== PC 18:0_18:3 ==

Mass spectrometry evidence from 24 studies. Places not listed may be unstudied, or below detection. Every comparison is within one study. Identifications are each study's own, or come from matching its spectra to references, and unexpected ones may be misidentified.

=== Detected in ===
- blood plasma (Homo sapiens) — 5 studies
- blood serum (Homo sapiens) — 2 studies
- liver (Mus musculus) — 2 studies
- bulb (Allium sativum) — 1 study
- aerial parts (Arabidopsis thaliana) — 1 study
- shoot (Arabidopsis thaliana) — 1 study
- Abram cells (Canis lupus familiaris) — 1 study
- Angus cells (Canis lupus familiaris) — 1 study
- Bliley cells (Canis lupus familiaris) — 1 study
- C2 cells (Canis lupus familiaris) — 1 study
- CML10C2 cells (Canis lupus familiaris) — 1 study
- CML6M cells (Canis lupus familiaris) — 1 study
- CMT12 cells (Canis lupus familiaris) — 1 study
- CMT27 cells (Canis lupus familiaris) — 1 study
- CTAC cells (Canis lupus familiaris) — 1 study
- Cindy-HSA cells (Canis lupus familiaris) — 1 study
- D17 cells (Canis lupus familiaris) — 1 study
- DH82 cells (Canis lupus familiaris) — 1 study
- Den-HSA cells (Canis lupus familiaris) — 1 study
- Gracie cells (Canis lupus familiaris) — 1 study
- HMPOS cells (Canis lupus familiaris) — 1 study
- Jones cells (Canis lupus familiaris) — 1 study
- McKinley cells (Canis lupus familiaris) — 1 study
- Moresco cells (Canis lupus familiaris) — 1 study
- Nike cells (Canis lupus familiaris) — 1 study
- OS24 cells (Canis lupus familiaris) — 1 study
- OSA8 cells (Canis lupus familiaris) — 1 study
- SB cells (Canis lupus familiaris) — 1 study
- STSA-1 cells (Canis lupus familiaris) — 1 study
- Tyler1 cells (Canis lupus familiaris) — 1 study
- Tyler2 cells (Canis lupus familiaris) — 1 study
- Yamane cells (Canis lupus familiaris) — 1 study
- skeletal muscle (Danio rerio) — 1 study
- fruit (Fragaria x ananassa) — 1 study
- whole body (Haemonchus contortus) — 1 study
- dried blood spots (Homo sapiens) — 1 study
- tongue (Homo sapiens) — 1 study
- superior frontal grey matter (Homo sapiens) — 1 study
- superior parietal grey matter (Homo sapiens) — 1 study
- superior parietal white matter (Homo sapiens) — 1 study
- MCF-7 cells (Homo sapiens) — 1 study
- T-47D cells (Homo sapiens) — 1 study
- A549 cells (Homo sapiens) — 1 study
- leaf (Lactuca sativa) — 1 study
- liver (Macaca fascicularis) — 1 study
- blood serum (Macaca fascicularis) — 1 study
- hepatic portal vein serum (Macaca fascicularis) — 1 study
- bone marrow-derived macrophages (Mus musculus) — 1 study
- embryonic fibroblasts (Mus musculus) — 1 study
- brain (Mus musculus) — 1 study
- cultured cells (Mycoplasma mycoides) — 1 study
- white adipose tissue (Myotis lucifugus) — 1 study
- leaf (Ocimum basilicum) — 1 study
- aerial parts (Oryza sativa) — 1 study
- blood plasma (Rattus norvegicus) — 1 study
- fruit (Solanum lycopersicum) — 1 study
- aerial parts (Solanum melongena) — 1 study

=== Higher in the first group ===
- blood plasma of rats fed a high-fat diet vs blood plasma of rats fed a low-fat control diet; high-fat diet vs low-fat control diet, after meal: 1.7-fold (n=10)
- bone marrow-derived macrophages differentiated in culture from C57BL/6J mice; TLR4 ligand (48 h) vs untreated: 1.6-fold (n=4)
- bone marrow-derived macrophages differentiated in culture from C57BL/6J mice; TLR7 ligand (48 h) vs untreated: 1.5-fold (n=4)
- human MCF-7 breast cancer cells; giredestrant (1 nM, 7 days) vs DMSO: 1.8-fold (n=4)
- human MCF-7 breast cancer cells; giredestrant plus palbociclib (7 days) vs DMSO: 2.5-fold (n=4)
- human T-47D breast cancer cells; giredestrant plus palbociclib (7 days) vs DMSO: 1.7-fold (n=4)